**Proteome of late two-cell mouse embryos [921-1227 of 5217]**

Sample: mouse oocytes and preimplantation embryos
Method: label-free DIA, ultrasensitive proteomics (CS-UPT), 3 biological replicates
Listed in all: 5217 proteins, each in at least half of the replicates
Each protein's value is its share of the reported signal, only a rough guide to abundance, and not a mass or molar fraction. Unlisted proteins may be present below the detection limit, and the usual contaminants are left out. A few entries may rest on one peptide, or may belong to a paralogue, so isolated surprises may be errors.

921. Nup214 – Nuclear pore complex protein Nup214 [Q80U93]; 0.015%
922. Vkorc1 – Vitamin K epoxide reductase complex subunit 1 [Q9CRC0]; 0.015%
923. Gzf1 – GDNF-inducible zinc finger protein 1 [Q4VBD9]; 0.015%, seen in 2 of 3
924. Exoc1 – Exocyst complex component 1 [Q8R3S6]; 0.015%
925. Nars1 – Asparagine--tRNA ligase, cytoplasmic [Q8BP47]; 0.015%
926. Mcm4 – DNA replication licensing factor MCM4 [P49717]; 0.015%
927. Vps35 – Vacuolar protein sorting-associated protein 35 [Q9EQH3]; 0.015%
928. Ncstn – Nicastrin [P57716]; 0.015%
929. Nlrp9a – NACHT, LRR and PYD domains-containing protein 9A [Q66X03]; 0.015%
930. Osbp – Oxysterol-binding protein 1 [Q3B7Z2]; 0.015%
931. Arhgap1 – Rho GTPase-activating protein 1 [Q5FWK3]; 0.015%
932. Mtmr9 – Myotubularin-related protein 9 [Q9Z2D0]; 0.015%
933. Sms – Spermine synthase [P97355]; 0.015%
934. Kgd4 – Alpha-ketoglutarate dehydrogenase component 4 [Q9CQX8]; 0.015%
935. Pex14 – Peroxisomal membrane protein PEX14 [Q9R0A0]; 0.015%
936. Cdc37 – Hsp90 co-chaperone Cdc37 [Q61081]; 0.014%
937. Rpl21 – Large ribosomal subunit protein eL21 [O09167]; 0.014%
938. Ctnnb1 – Catenin beta-1 [Q02248]; 0.014%
939. Pex13 – Peroxisomal membrane protein PEX13 [Q9D0K1]; 0.014%
940. Actr1a – Alpha-centractin [P61164]; 0.014%
941. Psmg1 – Proteasome assembly chaperone 1 [Q9JK23]; 0.014%
942. Arl8b – ADP-ribosylation factor-like protein 8B [Q9CQW2]; 0.014%
943. Mat2a – S-adenosylmethionine synthase isoform type-2 [Q3THS6]; 0.014%
944. S100a9 – Protein S100-A9 [P31725]; 0.014%, seen in 2 of 3
945. Ap2b1 – AP-2 complex subunit beta [Q9DBG3]; 0.014%
946. Ubxn4 – UBX domain-containing protein 4 [Q8VCH8]; 0.014%
947. Tamm41 – Phosphatidate cytidylyltransferase, mitochondrial [Q3TUH1]; 0.014%
948. Ivd – Isovaleryl-CoA dehydrogenase, mitochondrial [Q9JHI5]; 0.014%
949. Rps20 – Small ribosomal subunit protein uS10 [P60867]; 0.014%
950. Dync1li1 – Cytoplasmic dynein 1 light intermediate chain 1 [Q8R1Q8]; 0.014%
951. Rplp0 – Large ribosomal subunit protein uL10 [P14869]; 0.014%
952. Rps3 – Small ribosomal subunit protein uS3 [P62908]; 0.014%
953. Slc12a7 – Solute carrier family 12 member 7 [Q9WVL3]; 0.014%
954. Tars1 – Threonine--tRNA ligase 1, cytoplasmic [Q9D0R2]; 0.014%
955. Ctnna1 – Catenin alpha-1 [P26231]; 0.014%
956. Sh3kbp1 – SH3 domain-containing kinase-binding protein 1 [Q8R550]; 0.014%
957. Glul – Glutamine synthetase [P15105]; 0.014%
958. Cnot1 – CCR4-NOT transcription complex subunit 1 [Q6ZQ08]; 0.014%
959. Tbc1d1 – TBC1 domain family member 1 [Q60949]; 0.014%
960. Hdac6 – Protein deacetylase HDAC6 [Q9Z2V5]; 0.014%
961. Hsd17b10 – 3-hydroxyacyl-CoA dehydrogenase type-2 [O08756]; 0.014%
962. Eif4g1 – Eukaryotic translation initiation factor 4 gamma 1 [Q6NZJ6]; 0.014%
963. Adpgk – ADP-dependent glucokinase [Q8VDL4]; 0.014%
964. Mtch1 – Mitochondrial carrier homolog 1 [Q791T5]; 0.014%
965. Xpo7 – Exportin-7 [Q9EPK7]; 0.014%
966. Ptgr1 – Prostaglandin reductase 1 [Q91YR9]; 0.014%
967. Lamtor1 – Ragulator complex protein LAMTOR1 [Q9CQ22]; 0.014%
968. Gfer – FAD-linked sulfhydryl oxidase ALR [P56213]; 0.014%
969. Srsf2 – Serine/arginine-rich splicing factor 2 [Q62093]; 0.014%
970. Mindy1 – Ubiquitin carboxyl-terminal hydrolase MINDY-1 [Q76LS9]; 0.014%
971. Ndufv1 – NADH dehydrogenase [ubiquinone] flavoprotein 1, mitochondrial [Q91YT0]; 0.014%
972. Sbds – Ribosome maturation protein SBDS [P70122]; 0.014%
973. Coasy – Bifunctional coenzyme A synthase [Q9DBL7]; 0.014%
974. Wdr5 – WD repeat-containing protein 5 [P61965]; 0.014%
975. Ppox – Protoporphyrinogen oxidase [P51175]; 0.014%
976. Map2k1 – Dual specificity mitogen-activated protein kinase kinase 1 [P31938]; 0.014%
977. Cul2 – Cullin-2 [Q9D4H8]; 0.014%
978. Dcp1a – mRNA-decapping enzyme 1A [Q91YD3]; 0.014%
979. Hmgcs1 – Hydroxymethylglutaryl-CoA synthase, cytoplasmic [Q8JZK9]; 0.014%
980. Tln2 – Talin-2 [Q71LX4]; 0.014%
981. Ttc9c – Tetratricopeptide repeat protein 9C [Q810A3]; 0.014%
982. Psmb1 – Proteasome subunit beta type-1 [O09061]; 0.014%
983. Meak7 – MTOR-associated protein MEAK7 [Q8K0P3]; 0.014%
984. Cip2a – Protein CIP2A [Q8BWY9]; 0.014%
985. Adsl – Adenylosuccinate lyase [P54822]; 0.014%
986. Cox7b – Cytochrome c oxidase subunit 7B, mitochondrial [P56393]; 0.014%
987. Rps8 – Small ribosomal subunit protein eS8 [P62242]; 0.014%
988. Cops3 – COP9 signalosome complex subunit 3 [O88543]; 0.014%
989. Shmt2 – Serine hydroxymethyltransferase, mitochondrial [Q9CZN7]; 0.014%
990. Puf60 – Poly(U)-binding-splicing factor PUF60 [Q3UEB3]; 0.014%
991. Dhx9 – ATP-dependent RNA helicase A [O70133]; 0.014%
992. Fkbp3 – Peptidyl-prolyl cis-trans isomerase FKBP3 [Q62446]; 0.014%
993. Nucb1 – Nucleobindin-1 [Q02819]; 0.014%
994. Lbr – Delta(14)-sterol reductase LBR [Q3U9G9]; 0.013%
995. Nup98 – Nuclear pore complex protein Nup98-Nup96 [Q6PFD9]; 0.013%
996. Ogt – UDP-N-acetylglucosamine--peptide N-acetylglucosaminyltransferase 110 kDa subunit [Q8CGY8]; 0.013%
997. Sarnp – SAP domain-containing ribonucleoprotein [Q9D1J3]; 0.013%
998. Glrx5 – Glutaredoxin-related protein 5, mitochondrial [Q80Y14]; 0.013%
999. Vil1 – Villin-1 [Q62468]; 0.013%
1000. Tacc2 – Transforming acidic coiled-coil-containing protein 2 [Q9JJG0]; 0.013%
1001. Dhfr – Dihydrofolate reductase [P00375]; 0.013%
1002. Cops6 – COP9 signalosome complex subunit 6 [O88545]; 0.013%
1003. Acly – ATP-citrate synthase [Q91V92]; 0.013%
1004. Fhip1a – FHF complex subunit HOOK-interacting protein 1A [Q505K2]; 0.013%
1005. Cmpk2 – UMP-CMP kinase 2, mitochondrial [Q3U5Q7]; 0.013%
1006. Phgdh – D-3-phosphoglycerate dehydrogenase [Q61753]; 0.013%
1007. Rragc – Ras-related GTP-binding protein C [Q99K70]; 0.013%
1008. Samhd1 – Deoxynucleoside triphosphate triphosphohydrolase SAMHD1 [Q60710]; 0.013%
1009. Vma21 – Vacuolar ATPase assembly integral membrane protein Vma21 [Q78T54]; 0.013%
1010. Srcin1 – SRC kinase signaling inhibitor 1 [Q9QWI6]; 0.013%
1011. Stt3a – Dolichyl-diphosphooligosaccharide--protein glycosyltransferase subunit STT3A [P46978]; 0.013%
1012. Snx9 – Sorting nexin-9 [Q91VH2]; 0.013%
1013. Rpl34 – Large ribosomal subunit protein eL34 [Q9D1R9]; 0.013%
1014. Echs1 – Enoyl-CoA hydratase, mitochondrial [Q8BH95]; 0.013%
1015. Ciao2b – Cytosolic iron-sulfur assembly component 2B [Q9D187]; 0.013%
1016. Dsp – Desmoplakin [E9Q557]; 0.013%
1017. Nap1l1 – Nucleosome assembly protein 1-like 1 [P28656]; 0.013%
1018. Rpl10l – Large ribosomal subunit protein uL16-like [P86048]; 0.013%
1019. Eftud2 – 116 kDa U5 small nuclear ribonucleoprotein component [O08810]; 0.013%
1020. Upf1 – Regulator of nonsense transcripts 1 [Q9EPU0]; 0.013%
1021. Ubqln1 – Ubiquilin-1 [Q8R317]; 0.013%
1022. Csnk2a1 – Casein kinase II subunit alpha [Q60737]; 0.013%
1023. Tcea1 – Transcription elongation factor A protein 1 [P10711]; 0.013%
1024. Man2c1 – Alpha-mannosidase 2C1 [Q91W89]; 0.013%
1025. Mtx1 – Metaxin-1 [P47802]; 0.013%
1026. Atp1b3 – Sodium/potassium-transporting ATPase subunit beta-3 [P97370]; 0.013%
1027. Czib – CXXC motif containing zinc binding protein [Q8BHG2]; 0.013%
1028. Bin2 – Bridging integrator 2 [D3Z6Q9]; 0.013%
1029. Mcm5 – DNA replication licensing factor MCM5 [P49718]; 0.013%
1030. Hnrnpul2 – Heterogeneous nuclear ribonucleoprotein U-like protein 2 [Q00PI9]; 0.013%
1031. Cers6 – Ceramide synthase 6 [Q8C172]; 0.013%
1032. Pitpna – Phosphatidylinositol transfer protein alpha isoform [P53810]; 0.013%
1033. Spast – Spastin [Q9QYY8]; 0.013%
1034. Coro1b – Coronin-1B [Q9WUM3]; 0.013%
1035. Ttll12 – Tubulin--tyrosine ligase-like protein 12 [Q3UDE2]; 0.013%
1036. Hsd17b8 – (3R)-3-hydroxyacyl-CoA dehydrogenase [P50171]; 0.013%
1037. Napa – Alpha-soluble NSF attachment protein [Q9DB05]; 0.013%
1038. Atic – Bifunctional purine biosynthesis protein ATIC [Q9CWJ9]; 0.013%
1039. Myo18a – Unconventional myosin-XVIIIa [Q9JMH9]; 0.013%
1040. Slc44a2 – Choline transporter-like protein 2 [Q8BY89]; 0.013%
1041. Pnpo – Pyridoxine-5'-phosphate oxidase [Q91XF0]; 0.013%
1042. Myo6 – Unconventional myosin-VI [Q64331]; 0.013%
1043. Tcl1b1 – Protein TCL1B1 [P56840]; 0.013%
1044. Oxsr1 – Serine/threonine-protein kinase OSR1 [Q6P9R2]; 0.013%
1045. Bub3 – Mitotic checkpoint protein BUB3 [Q9WVA3]; 0.013%
1046. Rpa1 – Replication protein A 70 kDa DNA-binding subunit [Q8VEE4]; 0.013%
1047. Stard13 – StAR-related lipid transfer protein 13 [Q923Q2]; 0.013%
1048. Trafd1 – TRAF-type zinc finger domain-containing protein 1 [Q3UDK1]; 0.013%
1049. Eps15l1 – Epidermal growth factor receptor substrate 15-like 1 [Q60902]; 0.013%
1050. Hnrnph1 – Heterogeneous nuclear ribonucleoprotein H [O35737]; 0.013%
1051. Clic4 – Chloride intracellular channel protein 4 [Q9QYB1]; 0.013%
1052. Reep5 – Receptor expression-enhancing protein 5 [Q60870]; 0.013%
1053. Mdm4 – Protein Mdm4 [O35618]; 0.013%
1054. Supt6h – Transcription elongation factor SPT6 [Q62383]; 0.013%
1055. Acbd3 – Golgi resident protein GCP60 [Q8BMP6]; 0.013%
1056. Itpa – Inosine triphosphate pyrophosphatase [Q9D892]; 0.013%
1057. Tmsb10 – Thymosin beta-10 [Q6ZWY8]; 0.013%
1058. Mospd1 – Motile sperm domain-containing protein 1 [Q8VEL0]; 0.012%
1059. Psmd12 – 26S proteasome non-ATPase regulatory subunit 12 [Q9D8W5]; 0.012%
1060. Ctbp2 – C-terminal-binding protein 2 [P56546]; 0.012%
1061. Psmd3 – 26S proteasome non-ATPase regulatory subunit 3 [P14685]; 0.012%
1062. Hook1 – Protein Hook homolog 1 [Q8BIL5]; 0.012%
1063. Nfs1 – Cysteine desulfurase [Q9Z1J3]; 0.012%
1064. Mark2 – Serine/threonine-protein kinase MARK2 [Q05512]; 0.012%
1065. Dync1i2 – Cytoplasmic dynein 1 intermediate chain 2 [O88487]; 0.012%
1066. H1-1 – Histone H1.1 [P43275]; 0.012%
1067. Ppm1a – Protein phosphatase 1A [P49443]; 0.012%
1068. Rabif – Guanine nucleotide exchange factor MSS4 [Q91X96]; 0.012%
1069. Oxct1 – Succinyl-CoA:3-ketoacid coenzyme A transferase 1, mitochondrial [Q9D0K2]; 0.012%
1070. Ccdc50 – Coiled-coil domain-containing protein 50 [Q810U5]; 0.012%
1071. Nrdc – Nardilysin [Q8BHG1]; 0.012%
1072. Fkbp5 – Peptidyl-prolyl cis-trans isomerase FKBP5 [Q64378]; 0.012%
1073. Cacfd1 – Calcium channel flower homolog [Q8BG21]; 0.012%
1074. Iqgap1 – Ras GTPase-activating-like protein IQGAP1 [Q9JKF1]; 0.012%
1075. Ktn1 – Kinectin [Q61595]; 0.012%
1076. Dctn1 – Dynactin subunit 1 [O08788]; 0.012%
1077. Rps2 – Small ribosomal subunit protein uS5 [P25444]; 0.012%
1078. Ptbp1 – Polypyrimidine tract-binding protein 1 [P17225]; 0.012%
1079. Stx12 – Syntaxin-12 [Q9ER00]; 0.012%
1080. Grb2 – Growth factor receptor-bound protein 2 [Q60631]; 0.012%
1081. Polr2g – DNA-directed RNA polymerase II subunit RPB7 [P62488]; 0.012%
1082. Ppp2ca – Serine/threonine-protein phosphatase 2A catalytic subunit alpha isoform [P63330]; 0.012%
1083. Strap – Serine-threonine kinase receptor-associated protein [Q9Z1Z2]; 0.012%
1084. Ttc1 – Tetratricopeptide repeat protein 1 [Q91Z38]; 0.012%
1085. Psmd6 – 26S proteasome non-ATPase regulatory subunit 6 [Q99JI4]; 0.012%
1086. Rida – 2-iminobutanoate/2-iminopropanoate deaminase [P52760]; 0.012%
1087. Zfpl1 – Zinc finger protein-like 1 [Q9DB43]; 0.012%
1088. Epb41l2 – Band 4.1-like protein 2 [O70318]; 0.012%
1089. Arf3/Arf1 – ADP-ribosylation factor 3 [P61205]; 0.012%
1090. Usp19 – Ubiquitin carboxyl-terminal hydrolase 19 [Q3UJD6]; 0.012%
1091. Mcm2 – DNA replication licensing factor MCM2 [P97310]; 0.012%
1092. Naa11 – N-alpha-acetyltransferase 11 [Q3UX61]; 0.012%
1093. Tubg2 – Tubulin gamma-2 chain [Q8VCK3]; 0.012%
1094. Nedd8 – Ubiquitin-like protein NEDD8 [P29595]; 0.012%
1095. Myo1c – Unconventional myosin-Ic [Q9WTI7]; 0.012%
1096. Hoxd11/Hoxa11/Hoxc11 – Homeobox protein Hox-D11 [P23813]; 0.012%
1097. Dtx2 – Probable E3 ubiquitin-protein ligase DTX2 [Q8R3P2]; 0.012%
1098. Atp8a1 – Phospholipid-transporting ATPase IA [P70704]; 0.012%
1099. Dnajc3 – DnaJ homolog subfamily C member 3 [Q91YW3]; 0.012%
1100. Ssb – Lupus La protein homolog [P32067]; 0.012%
1101. Taldo1 – Transaldolase [Q93092]; 0.012%
1102. Isca1 – Iron-sulfur cluster assembly 1 homolog, mitochondrial [Q9D924]; 0.012%
1103. Nif3l1 – NIF3-like protein 1 [Q9EQ80]; 0.012%
1104. Nup54 – Nuclear pore complex protein Nup54 [Q8BTS4]; 0.012%
1105. Kars1 – Lysine--tRNA ligase [Q99MN1]; 0.012%
1106. Cnot3 – CCR4-NOT transcription complex subunit 3 [Q8K0V4]; 0.012%
1107. Ssbp1 – Single-stranded DNA-binding protein, mitochondrial [Q9CYR0]; 0.012%
1108. Hdlbp – Vigilin [Q8VDJ3]; 0.012%
1109. Mtor – Serine/threonine-protein kinase mTOR [Q9JLN9]; 0.012%
1110. Creld2 – Protein disulfide isomerase Creld2 [Q9CYA0]; 0.012%
1111. Tmem256 – Transmembrane protein 256 [Q5F285]; 0.012%
1112. Kntc1 – Kinetochore-associated protein 1 [Q8C3Y4]; 0.012%
1113. Psmd4 – 26S proteasome non-ATPase regulatory subunit 4 [O35226]; 0.012%
1114. Tspan3 – Tetraspanin-3 [Q9QY33]; 0.012%
1115. Sec22a – Vesicle-trafficking protein SEC22a [Q8BH47]; 0.012%
1116. Atp6v0a1 – V-type proton ATPase 116 kDa subunit a 1 [Q9Z1G4]; 0.012%
1117. Esrp2 – Epithelial splicing regulatory protein 2 [Q8K0G8]; 0.012%
1118. Gfpt1 – Glutamine--fructose-6-phosphate aminotransferase [isomerizing] 1 [P47856]; 0.012%
1119. Lman2 – Vesicular integral-membrane protein VIP36 [Q9DBH5]; 0.012%
1120. Cd164l2 – CD164 sialomucin-like 2 protein [Q9D6W7]; 0.012%
1121. Pik3cd – Phosphatidylinositol 4,5-bisphosphate 3-kinase catalytic subunit delta isoform [O35904]; 0.012%
1122. Oosp1 – Oocyte-secreted protein 1 [Q925U0]; 0.012%
1123. Mtarc2 – Mitochondrial amidoxime reducing component 2 [Q922Q1]; 0.012%
1124. Slc25a15 – Mitochondrial ornithine transporter 1 [Q9WVD5]; 0.012%
1125. Chuk – Inhibitor of nuclear factor kappa-B kinase subunit alpha [Q60680]; 0.012%
1126. Mphosph10 – U3 small nucleolar ribonucleoprotein protein MPP10 [Q810V0]; 0.012%
1127. Cox5b – Cytochrome c oxidase subunit 5B, mitochondrial [P19536]; 0.012%
1128. Pfdn6 – Prefoldin subunit 6 [Q03958]; 0.012%
1129. Rnf220 – E3 ubiquitin-protein ligase Rnf220 [Q6PDX6]; 0.012%
1130. Nt5c2 – Cytosolic purine 5'-nucleotidase [Q3V1L4]; 0.012%
1131. Sptbn1 – Spectrin beta chain, non-erythrocytic 1 [Q62261]; 0.012%
1132. Trmt112 – Multifunctional methyltransferase subunit TRM112-like protein [Q9DCG9]; 0.012%
1133. Rae1 – mRNA export factor [Q8C570]; 0.011%
1134. Acox2 – Peroxisomal acyl-coenzyme A oxidase 2 [Q9QXD1]; 0.011%
1135. Lsm4 – U6 snRNA-associated Sm-like protein LSm4 [Q9QXA5]; 0.011%
1136. Xpo1 – Exportin-1 [Q6P5F9]; 0.011%
1137. Khdc1b – KH homology domain-containing protein 1B [P0C7A0]; 0.011%
1138. Tmem258 – Dolichyl-diphosphooligosaccharide--protein glycosyltransferase subunit TMEM258 [P61166]; 0.011%
1139. Amacr – Alpha-methylacyl-CoA racemase [O09174]; 0.011%
1140. Acaa1a – 3-ketoacyl-CoA thiolase A, peroxisomal [Q921H8]; 0.011%
1141. Dars1 – Aspartate--tRNA ligase, cytoplasmic [Q922B2]; 0.011%
1142. Atp6v1g1 – V-type proton ATPase subunit G 1 [Q9CR51]; 0.011%
1143. Fubp1 – Far upstream element-binding protein 1 [Q91WJ8]; 0.011%
1144. Ireb2 – Iron-responsive element-binding protein 2 [Q811J3]; 0.011%
1145. Dcaf11 – DDB1- and CUL4-associated factor 11 [Q91VU6]; 0.011%
1146. Dnajc8 – DnaJ homolog subfamily C member 8 [Q6NZB0]; 0.011%
1147. Psme3 – Proteasome activator complex subunit 3 [P61290]; 0.011%
1148. Lrrc57 – Leucine-rich repeat-containing protein 57 [Q9D1G5]; 0.011%
1149. Naprt – Nicotinate phosphoribosyltransferase [Q8CC86]; 0.011%
1150. Mapk8 – Mitogen-activated protein kinase 8 [Q91Y86]; 0.011%
1151. Tbcd – Tubulin-specific chaperone D [Q8BYA0]; 0.011%
1152. Wnk2 – Serine/threonine-protein kinase WNK2 [Q3UH66]; 0.011%
1153. Scamp3 – Secretory carrier-associated membrane protein 3 [O35609]; 0.011%
1154. Pnpt1 – Polyribonucleotide nucleotidyltransferase 1, mitochondrial [Q8K1R3]; 0.011%
1155. Wars1 – Tryptophan--tRNA ligase, cytoplasmic [P32921]; 0.011%
1156. Abcf3 – ATP-binding cassette sub-family F member 3 [Q8K268]; 0.011%
1157. Hnrnpl – Heterogeneous nuclear ribonucleoprotein L [Q8R081]; 0.011%
1158. Pdk3 – [Pyruvate dehydrogenase (acetyl-transferring)] kinase isozyme 3, mitochondrial [Q922H2]; 0.011%
1159. Plat – Tissue-type plasminogen activator [P11214]; 0.011%
1160. Kif23 – Kinesin-like protein KIF23 [E9Q5G3]; 0.011%
1161. Psmd8 – 26S proteasome non-ATPase regulatory subunit 8 [Q9CX56]; 0.011%
1162. Uqcc2 – Ubiquinol-cytochrome c reductase complex assembly factor 2 [Q9CQY6]; 0.011%
1163. Galk1 – Galactokinase [Q9R0N0]; 0.011%
1164. Tubb3 – Tubulin beta-3 chain [Q9ERD7]; 0.011%
1165. Rps13 – Small ribosomal subunit protein uS15 [P62301]; 0.011%
1166. G3bp2 – Ras GTPase-activating protein-binding protein 2 [P97379]; 0.011%
1167. Trip12 – E3 ubiquitin-protein ligase TRIP12 [G5E870]; 0.011%
1168. Ap2a1 – AP-2 complex subunit alpha-1 [P17426]; 0.011%
1169. Cep76 – Centrosomal protein of 76 kDa [Q0VEJ0]; 0.011%, seen in 2 of 3
1170. Ube2h – Ubiquitin-conjugating enzyme E2 H [P62257]; 0.011%
1171. Gpr180 – Integral membrane protein GPR180 [Q8BPS4]; 0.011%
1172. Gclm – Glutamate--cysteine ligase regulatory subunit [O09172]; 0.011%
1173. Dpm1 – Dolichol-phosphate mannosyltransferase subunit 1 [O70152]; 0.011%
1174. Lmnb1 – Lamin-B1 [P14733]; 0.011%
1175. Tmed5 – Transmembrane emp24 domain-containing protein 5 [Q9CXE7]; 0.011%
1176. Atp6v1d – V-type proton ATPase subunit D [P57746]; 0.011%
1177. Emc8 – ER membrane protein complex subunit 8 [O70378]; 0.011%
1178. Rab9a – Ras-related protein Rab-9A [Q9R0M6]; 0.011%
1179. Stt3b – Dolichyl-diphosphooligosaccharide--protein glycosyltransferase subunit STT3B [Q3TDQ1]; 0.011%
1180. Psmd14 – 26S proteasome non-ATPase regulatory subunit 14 [O35593]; 0.011%
1181. Suclg1 – Succinate--CoA ligase [ADP/GDP-forming] subunit alpha, mitochondrial [Q9WUM5]; 0.011%
1182. Tmod3 – Tropomodulin-3 [Q9JHJ0]; 0.011%
1183. Xrcc5 – X-ray repair cross-complementing protein 5 [P27641]; 0.011%
1184. Cwc22 – Pre-mRNA-splicing factor CWC22 homolog [Q8C5N3]; 0.011%
1185. Map1lc3b – Microtubule-associated protein 1 light chain 3 beta [Q9CQV6]; 0.011%
1186. Ncln – BOS complex subunit NCLN [Q8VCM8]; 0.011%
1187. Ppp4r1 – Serine/threonine-protein phosphatase 4 regulatory subunit 1 [Q8K2V1]; 0.011%
1188. Sh3glb2 – Endophilin-B2 [Q8R3V5]; 0.011%
1189. Hnrnpf – Heterogeneous nuclear ribonucleoprotein F [Q9Z2X1]; 0.011%
1190. Eif3i – Eukaryotic translation initiation factor 3 subunit I [Q9QZD9]; 0.011%
1191. Gng12 – Guanine nucleotide-binding protein G(I)/G(S)/G(O) subunit gamma-12 [Q9DAS9]; 0.011%
1192. Snrpg – Small nuclear ribonucleoprotein G [P62309]; 0.011%
1193. Glud1 – Glutamate dehydrogenase 1, mitochondrial [P26443]; 0.011%
1194. Rpl13a – Large ribosomal subunit protein uL13 [P19253]; 0.011%
1195. Atp2c1 – Calcium-transporting ATPase type 2C member 1 [Q80XR2]; 0.011%
1196. Pcca – Propionyl-CoA carboxylase alpha chain, mitochondrial [Q91ZA3]; 0.011%
1197. Asf1b – Histone chaperone ASF1B [Q9DAP7]; 0.011%
1198. Chordc1 – Cysteine and histidine-rich domain-containing protein 1 [Q9D1P4]; 0.011%
1199. Dop1b – Protein DOP1B [Q3UHQ6]; 0.011%
1200. Cd55 – Complement decay-accelerating factor, GPI-anchored [Q61475]; 0.011%
1201. Naa30 – N-alpha-acetyltransferase 30 [Q8CES0]; 0.011%
1202. Brox – BRO1 domain-containing protein BROX [Q8K2Q7]; 0.011%
1203. Map2k2 – Dual specificity mitogen-activated protein kinase kinase 2 [Q63932]; 0.011%
1204. Cars2 – Probable cysteine--tRNA ligase, mitochondrial [Q8BYM8]; 0.011%
1205. Ppp1r12a – Protein phosphatase 1 regulatory subunit 12A [Q9DBR7]; 0.011%
1206. Anapc5 – Anaphase-promoting complex subunit 5 [Q8BTZ4]; 0.011%
1207. Farsa – Phenylalanine--tRNA ligase alpha subunit [Q8C0C7]; 0.011%
1208. Sytl4 – Synaptotagmin-like protein 4 [Q9R0Q1]; 0.011%
1209. Trmt11 – tRNA (guanine(10)-N(2))-methyltransferase TRMT11 [Q9CWH5]; 0.011%
1210. Spart – Spartin [Q8R1X6]; 0.011%
1211. Capza2 – F-actin-capping protein subunit alpha-2 [P47754]; 0.011%
1212. Abr – Active breakpoint cluster region-related protein [Q5SSL4]; 0.011%
1213. Acot3 – Acyl-coenzyme A thioesterase 3 [Q9QYR7]; 0.011%
1214. Eif4e1b – Eukaryotic translation initiation factor 4E type 1B [Q3UTA9]; 0.011%
1215. Tcl1b4 – Protein TCL1B4 [P56844]; 0.011%
1216. Csnk2b – Casein kinase II subunit beta [P67871]; 0.011%
1217. Pacs1 – Phosphofurin acidic cluster sorting protein 1 [Q8K212]; 0.011%
1218. Psma4 – Proteasome subunit alpha type-4 [Q9R1P0]; 0.011%
1219. Entpd1 – Ectonucleoside triphosphate diphosphohydrolase 1 [P55772]; 0.011%
1220. Vti1b – Vesicle transport through interaction with t-SNAREs homolog 1B [O88384]; 0.011%
1221. Myo10 – Unconventional myosin-X [F8VQB6]; 0.011%
1222. Inpp5f – Phosphatidylinositide phosphatase SAC2 [Q8CDA1]; 0.01%
1223. Zc3h6 – Zinc finger CCCH domain-containing protein 6 [Q8BYK8]; 0.01%
1224. Hnrnpab – Heterogeneous nuclear ribonucleoprotein A/B [Q99020]; 0.01%
1225. Nle1 – Notchless protein homolog 1 [Q8VEJ4]; 0.01%
1226. Spcs2 – Signal peptidase complex subunit 2 [Q9CYN2]; 0.01%
1227. Tm9sf3 – Transmembrane 9 superfamily member 3 [Q9ET30]; 0.01%